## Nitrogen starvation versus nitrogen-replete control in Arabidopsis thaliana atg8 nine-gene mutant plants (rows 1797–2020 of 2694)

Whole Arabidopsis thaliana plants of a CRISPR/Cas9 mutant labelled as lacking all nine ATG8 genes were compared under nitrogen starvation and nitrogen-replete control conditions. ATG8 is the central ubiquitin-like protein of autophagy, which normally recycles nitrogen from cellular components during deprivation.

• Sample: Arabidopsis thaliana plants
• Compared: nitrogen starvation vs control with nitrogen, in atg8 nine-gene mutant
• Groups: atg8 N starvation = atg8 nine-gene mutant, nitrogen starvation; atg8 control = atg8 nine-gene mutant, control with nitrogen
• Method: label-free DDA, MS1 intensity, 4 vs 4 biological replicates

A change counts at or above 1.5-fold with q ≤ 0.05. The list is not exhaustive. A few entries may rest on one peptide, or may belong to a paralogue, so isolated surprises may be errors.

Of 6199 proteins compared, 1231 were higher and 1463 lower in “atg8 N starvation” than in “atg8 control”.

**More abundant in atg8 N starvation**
• LOX1 Linoleate 9S-lipoxygenase 1 [Q06327] | 1.8x
• ADF2 Actin-depolymerizing factor 2 [Q39251] | 1.8x
• CYN Cyanate hydratase [O22683] | 1.7x
• HEXO1 Beta-hexosaminidase 1 [A7WM73] | 1.7x
• SGT1A Protein SGT1 homolog A [Q9SUR9] | 1.7x
• At1g64330 At1g64330 [AT1G64330] | 1.7x
• VPS9A Vacuolar protein sorting-associated protein 9A [Q9LT31] | 1.7x
• GSTU8 Glutathione S-transferase U8 [Q9SR36] | 1.7x
• At4g38550 Phospholipase-like protein (PEARLI 4) family protein [AT4G38550] | 1.7x
• AMSH3 AMSH-like ubiquitin thioesterase 3 [Q5PNU3] | 1.7x
• OBAP1A Oil body-associated protein 1A [Q9ZVY7] | 1.7x
• FLA2 Fasciclin-like arabinogalactan protein 2 [Q9SU13] | 1.7x
• ETFB Electron transfer flavoprotein subunit beta, mitochondrial [Q9LSW8] | 1.7x
• At3g02880 Probable inactive receptor kinase At3g02880 [Q9M8T0] | 1.7x
• TDX TPR repeat-containing thioredoxin TDX [Q8VWG7] | 1.7x
• SPS2 Probable sucrose-phosphate synthase 2 [Q9FY54] | 1.7x
• RD19A Cysteine protease RD19A [P43296] | 1.7x
• TTL Uric acid degradation bifunctional protein TTL [Q9LVM5] | 1.7x
• ACLB-1 ATP-citrate synthase beta chain protein 1 [Q9C522] | 1.7x
• At1g36280 Adenylosuccinate lyase [AT1G36280] | 1.7x
• AT4G22720.1 | 1.7x
• At1g52780 RING-type E3 ubiquitin transferase [AT1G52780] | 1.7x
• RGTA1 Geranylgeranyl transferase type-2 subunit alpha 1 [Q8VYB7] | 1.7x
• PES2 Phytyl ester synthase 2, chloroplastic [Q9LW26] | 1.7x
• At2g47710 Adenine nucleotide alpha hydrolases-like superfamily protein [AT2G47710] | 1.7x
• At3g07690 Glycerol-3-phosphate dehydrogenase [NAD(+)] At3g07690, cytosolic [Q9S785] | 1.7x
• At3g19950 E3 ubiquitin-protein ligase RING1-like [Q8LPN7] | 1.7x
• GSTF8 Glutathione S-transferase F8, chloroplastic [Q96266] | 1.7x
• AMSH1 AMSH-like ubiquitin thioesterase 1 [Q8VYB5] | 1.7x
• COBL7 COBRA-like protein 7 [Q8GZ17] | 1.7x
• UGT74B1 UDP-glycosyltransferase 74B1 [O48676] | 1.7x
• MDAR3 Monodehydroascorbate reductase 3 [Q9SR59] | 1.7x
• RPT6B 26S proteasome regulatory subunit 8 homolog B [Q94BQ2] | 1.7x
• ADT3 Arogenate dehydratase 3, chloroplastic [Q9ZUY3] | 1.7x
• RABD2B Ras-related protein RABD2b [Q9FPJ4] | 1.7x
• ORP3B Oxysterol-binding protein-related protein 3B [Q9SR33] | 1.7x
• At2g17060 ADP-ribosyl cyclase/cyclic ADP-ribose hydrolase [AT2G17060] | 1.7x
• At1g06650 1-aminocyclopropane-1-carboxylate oxidase homolog 3 [Q8H1S4] | 1.7x
• GAD2 Glutamate decarboxylase 2 [Q42472] | 1.7x
• At1g79990 Coatomer subunit beta'-1 [Q9CAA0] | 1.7x
• At1g09490 NAD-dependent epimerase/dehydratase domain-containing protein [AT1G09490] | 1.7x
• At5g48020 2-oxoglutarate (2OG) and Fe(II)-dependent oxygenase superfamily protein [AT5G48020] | 1.7x
• LYM2 LysM domain-containing GPI-anchored protein 2 [O23006] | 1.7x
• MTK Methylthioribose kinase [Q9C6D2] | 1.7x
• CPK6 Calcium-dependent protein kinase 6 [Q38872] | 1.7x
• UXS5 UDP-glucuronic acid decarboxylase 5 [Q9SN95] | 1.7x
• PPC3-1.2 Probable protein phosphatase 2C 20 [Q9SIU8] | 1.7x
• DJ1E DJ-1 protein homolog E [Q9ZV19] | 1.7x
• SHM4 Serine hydroxymethyltransferase 4 [O23254] | 1.7x
• CSE Caffeoylshikimate esterase [Q9C942] | 1.7x
• PTP1 Protein-tyrosine-phosphatase PTP1 [O82656] | 1.7x
• At1g73970 Obscurin-like protein [AT1G73970] | 1.7x
• APX1 L-ascorbate peroxidase 1, cytosolic [Q05431] | 1.7x
• UKL4 Uridine kinase-like protein 4 [O65583] | 1.7x
• ASP4 Aspartate aminotransferase, cytoplasmic isozyme 2 [P46646] | 1.7x
• PP2AA2 Serine/threonine-protein phosphatase 2A 65 kDa regulatory subunit A beta isoform [Q38950] | 1.7x
• BCA5 Beta carbonic anhydrase 5, chloroplastic [Q94CE3] | 1.7x
• ETFA Electron transfer flavoprotein subunit alpha, mitochondrial [Q9C6I6] | 1.7x
• FAS4 ATP-dependent RNA helicase DEAH13 [Q9C813] | 1.7x
• PGD2 6-phosphogluconate dehydrogenase, decarboxylating 2 [Q9FWA3] | 1.7x
• At3g53980 (thale cress) hypothetical protein [AT3G53980] | 1.7x
• At3g19010 Fe2OG dioxygenase domain-containing protein [AT3G19010] | 1.7x
• At1g21440 At1g21440 [AT1G21440] | 1.7x
• AT3G23570.2 | 1.7x
• VTI11 Vesicle transport v-SNARE 11 [Q9SEL6] | 1.7x
• At3g60450 Phosphoglycerate mutase family protein [AT3G60450] | 1.7x
• GPX6 Probable phospholipid hydroperoxide glutathione peroxidase 6, mitochondrial [O48646] | 1.7x
• At5g09390 OCRE domain-containing protein [AT5G09390] | 1.7x
• BCB Blue copper protein [Q07488] | 1.7x
• BGLU25 Probable inactive beta-glucosidase 25 [O82772] | 1.7x
• AT5G16550.1 LDAP Interacting Protein | 1.7x
• CARK1 Receptor-like cytoplasmic kinase 1 [Q9LUT0] | 1.7x
• RD21C Probable cysteine protease RD21C [Q9LT78] | 1.7x
• PVA21 Vesicle-associated protein 2-1 [Q9LVU1] | 1.7x
• At5g10780 ER membrane protein complex subunit 4 [AT5G10780] | 1.7x
• At2g46000 At2g46000 [AT2G46000] | 1.7x
• CDI Protein CDI [Q9XIP8] | 1.7x
• PPC3 Phosphoenolpyruvate carboxylase 3 [Q84VW9] | 1.7x
• At2g33590 CCR(Cinnamoyl coA:NADP oxidoreductase)-like 1 [AT2G33590] | 1.7x
• AT4G16330.2 | 1.7x
• MTN1 5'-methylthioadenosine nucleosidase [Q9T0I8] | 1.7x
• At5g42250 Alcohol dehydrogenase-like 7 [Q9FH04] | 1.7x
• At4g31480 Coatomer subunit beta-1 [Q9SV21] | 1.7x
• DIR23 Dirigent protein 23 [Q84TH6] | 1.7x
• ISPD 2-C-methyl-D-erythritol 4-phosphate cytidylyltransferase, chloroplastic [P69834] | 1.7x
• MED15A Mediator of RNA polymerase II transcription subunit 15a [F4I171] | 1.7x
• GSTU26 Glutathione S-transferase U26 [Q9SHH8] | 1.7x
• CCH Copper transport protein CCH [O82089] | 1.7x
• MKK2 Mitogen-activated protein kinase kinase 2 [Q9S7U9] | 1.7x
• PPDK Pyruvate, phosphate dikinase 1, chloroplastic [O23404] | 1.7x
• AOC1 Allene oxide cyclase 1, chloroplastic [Q9LS03] | 1.7x
• AT3G22950.2 modified transport to the vacuole 8, ADP-ribosylation factor like 5, ADP-ribosylation factor C1 | 1.7x
• CHI3 Probable chalcone--flavanone isomerase 3 [Q8VZW3] | 1.7x
• TON1A Protein TONNEAU 1a [Q9FQ25] | 1.7x
• At3g51890 Clathrin light chain 3 [F4J5M9] | 1.7x
• At4g17830 Acetylornithine deacetylase [Q9C5C4] | 1.7x
• NUDT15 Nudix hydrolase 15, mitochondrial [Q8GYB1] | 1.7x
• GGT3 Glutathione hydrolase 3 [Q9M0G0] | 1.7x
• FLOT1 Flotillin-like protein 1 [Q501E6] | 1.7x
• ALAAT2 Alanine aminotransferase 2, mitochondrial [Q9LDV4] | 1.7x
• At5g16040 At5g16040 [AT5G16040] | 1.7x
• UGT86A2 UDP-glycosyltransferase 86A2 [Q9ZUV0] | 1.7x
• ABCI20 ABC transporter I family member 20 [Q9LZ98] | 1.7x
• SUS1 Sucrose synthase 1 [P49040] | 1.7x
• ULP2B Probable ubiquitin-like-specific protease 2B [Q8L7S0] | 1.7x
• LYM1 LysM domain-containing GPI-anchored protein 1 [Q93ZH0] | 1.7x
• NOI4 Protein NOI4 [O22633] | 1.7x
• HSP90-1 Heat shock protein 90-1 [P27323] | 1.7x
• At2g26230 Uricase [O04420] | 1.7x
• At5g65950 Response to Oligogalacturonide-2 [AT5G65950] | 1.7x
• MIK2 MDIS1-interacting receptor like kinase 2 [Q8VZG8] | 1.7x
• At1g07990 Uncharacterized protein At1g07990 [AT1G07990] | 1.7x

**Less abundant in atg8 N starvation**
• At1g47640 BOS complex subunit TMEM147 [AT1G47640] | 2.3x
• TRZ2 tRNase Z TRZ2, chloroplastic [Q8L633] | 2.3x
• GSA1 Glutamate-1-semialdehyde 2,1-aminomutase 1, chloroplastic [P42799] | 2.3x
• At4g10480 Nascent polypeptide-associated complex subunit alpha-like protein 4 [Q9SZY1] | 2.3x
• CAM7 Calmodulin-7 [P59220] | 2.2x
• RBP47A Polyadenylate-binding protein RBP47A [F4I3B3] | 2.2x
• FSD3 Superoxide dismutase [Fe] 3, chloroplastic [Q9FMX0] | 2.2x
• BXL5 Probable beta-D-xylosidase 5 [Q9LJN4] | 2.2x
• UKL1 Uridine/cytidine kinase UKL1, chloroplastic [Q9FKS0] | 2.2x
• ATS3A Embryo-specific protein ATS3A [Q681K2] | 2.2x
• BIO2 Biotin synthase, mitochondrial [P54967] | 2.2x
• At2g40745 Uncharacterized protein At2g40745/T7D17.20 [AT2G40745] | 2.2x
• QCR6-1 Cytochrome b-c1 complex subunit 6-1, mitochondrial [Q0WWE3] | 2.2x
• U1A U1 small nuclear ribonucleoprotein A [Q39244] | 2.2x
• RPS16-1 Small ribosomal subunit protein bS16cy [O65686] | 2.2x
• At1g27752 Ubiquitin system component Cue protein [AT1G27752] | 2.2x
• At1g77122 At1g77122 [AT1G77122] | 2.2x
• TPT Triose phosphate/phosphate translocator TPT, chloroplastic [Q9ZSR7] | 2.2x
• At1g14650 Probable splicing factor 3A subunit 1 [Q8RXF1] | 2.2x
• PSBO1 Oxygen-evolving enhancer protein 1-1, chloroplastic [P23321] | 2.2x
• RH35 DEAD-box ATP-dependent RNA helicase 35 [Q9LU46] | 2.2x
• GCS1 Mannosyl-oligosaccharide glucosidase GCS1 [F4HTM3] | 2.2x
• RFC4 Replication factor C subunit 4 [Q93ZX1] | 2.2x
• HDT1 Histone deacetylase HDT1 [Q9FVE6] | 2.2x
• FAR1 Fatty acyl-CoA reductase 1 [Q39152] | 2.2x
• RPP2C Large ribosomal subunit protein P2x [Q9LH85] | 2.2x
• APC7 Anaphase-promoting complex subunit 7 [Q8VY89] | 2.2x
• PHOT2 Phototropin-2 [P93025] | 2.2x
• At1g16210 Coiled-coil domain-containing protein [AT1G16210] | 2.2x
• At5g27390 PsbP C-terminal domain-containing protein [AT5G27390] | 2.2x
• CYP71B2 Cytochrome P450 71B2 [O65788] | 2.2x
• PCMP-H32 Putative pentatricopeptide repeat-containing protein At3g23330 [Q9LW63] | 2.2x
• ABCF4 ABC transporter F family member 4 [Q9M1H3] | 2.2x
• TL20.3 Thylakoid lumenal protein TL20.3, chloroplastic [Q8H1Q1] | 2.2x
• At4g37300 maternal effect embryo arrest 59 [AT4G37300] | 2.2x
• DIT1 Dicarboxylate transporter 1, chloroplastic [Q9LXV3] | 2.2x
• At1g05270 (thale cress) hypothetical protein [AT1G05270] | 2.2x
• GSL-OH Probable 2-oxoacid dependent dioxygenase [Q9SKK4] | 2.2x
• At3g02710 ARM repeat superfamily protein [AT3G02710] | 2.2x
• BCAT3 Branched-chain-amino-acid aminotransferase 3, chloroplastic [Q9M401] | 2.2x
• DEGP2 Protease Do-like 2, chloroplastic [O82261] | 2.2x
• PGK1 Phosphoglycerate kinase 1, chloroplastic [Q9LD57] | 2.2x
• At5g19370 Rhodanese-like/PpiC domain-containing protein 12, chloroplastic [Q93WI0] | 2.2x
• FKFBP 6-phosphofructo-2-kinase/fructose-2,6-bisphosphatase [Q9MB58] | 2.2x
• AT5G01400.1 ENHANCED SILENCING PHENOTYPE 4 | 2.2x
• THO7B THO complex subunit 7B [Q9M8T6] | 2.2x
• At2g35605 (thale cress) hypothetical protein [AT2G35605] | 2.2x
• SWI3D SWI/SNF complex subunit SWI3D [Q8VY05] | 2.2x
• At4g18810 NAD(P)-binding Rossmann-fold superfamily protein [AT4G18810] | 2.2x
• At3g51140 DnaJ (DUF3353) [AT3G51140] | 2.2x
• GASA1 Gibberellin-regulated protein 1 [P46689] | 2.2x
• RBP45B Polyadenylate-binding protein RBP45B [Q9SAB3] | 2.2x
• At5g48220 indole-3-glycerol-phosphate synthase [AT5G48220] | 2.2x
• CBSCBS2 SNF1-related protein kinase regulatory subunit gamma-1-like [Q9CAR3] | 2.1x
• rps3 Small ribosomal subunit protein uS3c [P56798] | 2.1x
• RPL36C Large ribosomal subunit protein eL36x [Q9LZ57] | 2.1x
• MAA3 Probable helicase MAGATAMA 3 [B6SFA4] | 2.1x
• PSBQ1 Oxygen-evolving enhancer protein 3-1, chloroplastic [Q9XFT3] | 2.1x
• CSU1 E3 ubiquitin-protein ligase CSU1 [Q9SY88] | 2.1x
• NSH3 Nucleoside hydrolase 3 [Q8RY23] | 2.1x
• ICR2 Interactor of constitutive active ROPs 2, chloroplastic [Q9ZQC5] | 2.1x
• At4g25300 SRG1-like protein [AT4G25300] | 2.1x
• MUR4 UDP-arabinose 4-epimerase 1 [Q9SA77] | 2.1x
• UGT73B1 UDP-glycosyltransferase 73B1 [Q8VZE9] | 2.1x
• PSBP1 Oxygen-evolving enhancer protein 2-1, chloroplastic [Q42029] | 2.1x
• PLA1 Phospholipase A I [F4HX15] | 2.1x
• TPR3 Topless-related protein 3 [Q84JM4] | 2.1x
• RPS17 Small ribosomal subunit protein uS17c [P16180] | 2.1x
• IP5P3 Type IV inositol polyphosphate 5-phosphatase 3 [Q8H0Z6] | 2.1x
• LHCA3 Photosystem I chlorophyll a/b-binding protein 3-1, chloroplastic [Q9SY97] | 2.1x
• OVA1 Methionine--tRNA ligase, chloroplastic/mitochondrial [Q9M2T9] | 2.1x
• BRR2C DExH-box ATP-dependent RNA helicase DExH14 [Q9FNQ1] | 2.1x
• CPSF100 Cleavage and polyadenylation specificity factor subunit 2 [Q9LKF9] | 2.1x
• SBTI1.1 Subtilisin-like protease SBT1.1 [Q84WS0] | 2.1x
• AT5G44020.1 | 2.1x
• At5g58330 Malate dehydrogenase [NADP], chloroplastic [Q8H1E2] | 2.1x
• petA Cytochrome f [P56771] | 2.1x
• EXO70B2 Exocyst complex component EXO70B2 [Q9LMJ4] | 2.1x
• SDC Serine decarboxylase [Q9MA74] | 2.1x
• At4g38410 At4g38410 [AT4G38410] | 2.1x
• RBM25 RNA-binding motif protein 25 [Q8VY15] | 2.1x
• DAR1 Protein DA1-related 1 [Q8W4F0] | 2.1x
• At2g31060 EMBRYO DEFECTIVE 2785 [AT2G31060] | 2.1x
• TPS9 Probable alpha,alpha-trehalose-phosphate synthase [UDP-forming] 9 [Q9LRA7] | 2.1x
• MAP1A Methionine aminopeptidase 1A [Q9SLN5] | 2.1x
• At3g61520 Pentatricopeptide repeat-containing protein At3g61520, mitochondrial [Q9M316] | 2.1x
• OVA7 Serine--tRNA ligase, chloroplastic/mitochondrial [Q8RWT8] | 2.1x
• NMT3 Phosphoethanolamine N-methyltransferase 3 [Q9C6B9] | 2.1x
• DXS 1-deoxy-D-xylulose-5-phosphate synthase, chloroplastic [Q38854] | 2.1x
• RACK1C Small ribosomal subunit protein RACK1x [Q9LV28] | 2.1x
• LQY1 Protein disulfide-isomerase LQY1, chloroplastic [Q8GSJ6] | 2.1x
• At5g47840 Adenylate kinase 2, chloroplastic [Q9FIJ7] | 2.1x
• OST3B Probable dolichyl-diphosphooligosaccharide--protein glycosyltransferase subunit 3B [Q9SYB5] | 2.1x
• At5g12940 Leucine-rich repeat-containing N-terminal plant-type domain-containing protein [AT5G12940] | 2.1x
• CAX1 Vacuolar cation/proton exchanger 1 [Q39253] | 2.1x
• At1g64880 S5 DRBM domain-containing protein [AT1G64880] | 2.1x
• PME1 Pectinesterase 1 [Q43867] | 2.1x
• RRP46 Exosome complex exonuclease RRP46 homolog [Q9LX74] | 2.1x
• ASK10 SKP1-like protein 10 [Q9LSX8] | 2.1x
• At4g20440 small nuclear ribonucleoprotein associated protein B [AT4G20440] | 2.1x
• FKBP16-1 Peptidyl-prolyl cis-trans isomerase FKBP16-1, chloroplastic [Q944B0] | 2.1x
• ABCB28 ABC transporter B family member 28 [Q8LPQ6] | 2.1x
• CJD1 Protein CHLOROPLAST J-LIKE DOMAIN 1, chloroplastic [Q93WG3] | 2x
• At3g50270 HXXXD-type acyl-transferase family protein [AT3G50270] | 2x
• At3g28700 Protein arginine methyltransferase NDUFAF7 [AT3G28700] | 2x
• At4g39860 DUF4057 domain-containing protein [AT4G39860] | 2x
• CBBY CBBY-like protein [Q94K71] | 2x
• At2g27360 GDSL esterase/lipase At2g27360 [Q9ZQI3] | 2x
• AT3G43470.1 | 2x
• EMB86 Alanine--tRNA ligase, chloroplastic/mitochondrial [Q9FFC7] | 2x
• ATP1 Probable pterin-4-alpha-carbinolamine dehydratase, chloroplastic [Q9LU63] | 2x
• SEC15B Exocyst complex component SEC15B [F4JHH5] | 2x